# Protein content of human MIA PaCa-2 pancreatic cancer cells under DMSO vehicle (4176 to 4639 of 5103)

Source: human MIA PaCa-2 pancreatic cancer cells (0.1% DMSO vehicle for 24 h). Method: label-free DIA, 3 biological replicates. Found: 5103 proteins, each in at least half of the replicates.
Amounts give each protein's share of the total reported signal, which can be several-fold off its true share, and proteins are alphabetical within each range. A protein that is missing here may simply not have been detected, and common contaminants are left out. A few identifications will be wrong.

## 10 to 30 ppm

ACSF2
AHDC1
ALG11
ANKZF1
ARRDC1
ATG9A
ATR
ATRN
BCL2L12
BMP2K
BOD1
BRD9
C2CD5
CBL
CD99L2
CDCA5
CERS6
CNNM4
CORO1A
COX10
COX7A2L
CTDSPL2
CTU2
CYBA
DDX19B
DESI2
DHX57
DMAC2
DNTTIP1
DSP
DTL
EOGT
EP300
EP400
EPHB4
ERG28
EXOC6B
EXOC8
FPGS
FTH1
FYCO1
GAK
GAN
GMEB1
GMPPB
GPR107
GRK6
GTF2A1
GUK1
HAUS6
IMUP
ISG20L2
KANK2
KIF1C
LGALS8
LGMN
LMF2
MED21
MED24
METTL2B
MICAL3
MRPS11
MSL1
MTRES1
NDUFA12
NHEJ1
NMES1
NSMCE3
NT5DC3
PATL1
PEX3
PI4KB
PKP4
PNKD
POGLUT3
PPP1R14A
PRORP
PSME3IP1
QSER1
RAB11FIP5
RAI1
RBM15B
RLF
RPUSD3
RTF2
SAAL1
SAPCD2
SCAMP2
SLAIN2
SMARCD1
SOD2
SRCAP
SREK1IP1
SRR
SZRD1
TAX1BP1
TFDP1
TMED1
TRAM1
TRAPPC2/TRAPPC2B
TRAPPC9
USF2
USP34
UTP23
VPS39
XPC
YEATS4
YIF1B
YIPF6
ZNF146
ZNF281
ZNF384

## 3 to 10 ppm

AACS
ABCC5
ACAP2
ACBD6
ACOX3
ADA
ADPRS
AGL
ALG9
ANAPC13
ANAPC5
ANO6
ARFGEF2
ARID2
ARIH1
ARMT1
ATF2
ATF6
ATG16L1
ATG7
ATN1
B2M
B4GALT1
BANP
BCL9L
BMI1
BRD7
BUB1B
BUD13
C17orf75
C19orf25
C6orf47
CABIN1
CASC3
CDAN1
CDC25C
CDC42BPA
CDC42EP4
CDK16
CENPC
CENPE
CENPH
CENPK
CEP250
CHAC2
CHEK2
CHST14
COG3
COG4
COL6A1
COMMD9
CPNE2
D2HGDH
DDR2
DENND10P1/DENND10
DGAT1
DGKE
DICER1
DNAJC5
DPH1
DPP7
DPYD
DSG2
DTX3L
EDRF1
EEF1AKMT1
EFL1
EGLN1
EHBP1L1
EHD2
EIF1B
EIPR1
ELL
EMP3
EMSY
EPHX2
ERBB2
ERLEC1
ESCO2
ESS2
EXOC2
FAM107B
FAM114A1
FAM120B
FAM83G
FBXO11
FBXO45
FIGNL1
FNDC3B
FNTB
FOSL2
GABPA
GALE
GALNT7
GCAT
GCFC2
GEMIN6
GIGYF1
GINS3
GLTP
GOLPH3L
GPAT4
GPATCH1
GPATCH11
GTF2E1
GTF2E2
GUSB
HASPIN
HDAC3
HEATR5A
HECTD3
HELZ2
HERC2
HLA-E
HMG20A
HMGCR
HSF1
HUS1
ICE1
IFRD2
IGF1R
IGFBP6
INIP
INSR
INTS12
INTS15
IQCA1
IRF2BPL
ISOC2
ITFG1
ITM2B
ITSN2
KANSL1
KAT6B
KCTD9
KDELR1
KDM1B
KIF14
KIF1B
KLHL12
KMT2B
LANCL2
LDAH
LDB1
LETMD1
LGALS3BP
LIX1L
LRRC58
LSM1
LYPLA2
MACROD1
MAD2L1BP
MAPK14
MARK2
MAU2
MAX
MB21D2
MBIP
MBLAC2
MED12
MED13
MED22
MED28
MGAT4B
MIB1
MICU1
MINK1
MLYCD
MOV10
MPHOSPH6
MPV17
MRPL42
MSH3
MTG1
MYO19
MYO1F
NAF1
NDUFA6
NEDD4L
NEMP1
NEPRO
NFKB2
NFXL1
NIPSNAP3A
NPTN
NR2F2
NR3C1
NUBP1
NUBP2
ODF2
OPTN
OSGEP
OTUD4
PARG
PARS2
PARVB
PAWR
PCBP4
PCGF2
PDLIM3
PDP2
PEX1
PEX13
PEX16
PEX26
PGP
PGS1
PHF2
PIEZO1
PIP4K2A
PIP4K2B
PKMYT1
PLCD3
PLPP1
PNISR
POGLUT2
PPFIA1
PRDM10
PREPL
PRR12
PRRC2B
PSMG4
PSRC1
PTCD2
PTDSS2
PTER
PTK7
PTP4A1
RAD18
RAD51C
RASA2
RASSF8
RBM33
RBM47
RBMXL1
RCOR3
REPIN1
REPS1
RIN1
RINT1
RIOK2
RMND5A
RNASEH2B
RNASEH2C
RNPC3
RPP25
RPUSD2
RRAGC
RRM2B
RTL8C
RWDD1
RWDD4
RYR1
SAP130
SARM1
SCPEP1
SENP1
SETDB1
SFT2D3
SIRT5
SKA1
SLC25A17
SLC25A19
SLC25A33
SLC35F6
SLC38A1
SLC39A7
SLC9A6
SMAD2
SMARCAD1
SNUPN
SNX8
SP100
SP110
SPATA20
SPIN1
SPINT2
SPIRE1
SPRYD7
SRGAP1
STK10
STK38
STXBP5
SUPT7L
SVIL
SYNJ1
TAF10
TAF2
TAF8
TANC2
TANGO6
TBC1D10B
TBC1D2
TBC1D23
TBC1D24
TBK1
TBPL1
TCF25
TEX2
TFPI
TGFBRAP1
TIMP2
TJAP1
TKFC
TLE3
TMED3
TMEM120A
TMTC3
TOM1L2
TONSL
TOPBP1
TP53I3
TP53RK
TPRG1L
TRAF2
TRAFD1
TRAPPC12
TRAPPC8
TRIM26
TRIM27
TRIM56
TRMT11
TRUB2
TSC22D2
TSR3
TTC38
TTF2
TUBGCP3
UBAC1
UNC93B1
UPF3B
USP16
USP33
USP48
VPS28
WASH6P
WASHC4
WDR76
WDR83
WIPF2
WWP2
YPEL5
YTHDF1
ZBTB2
ZC3H7B
ZEB1
ZFC3H1
ZFX
ZFYVE21
ZGPAT
ZMYM1
ZNF592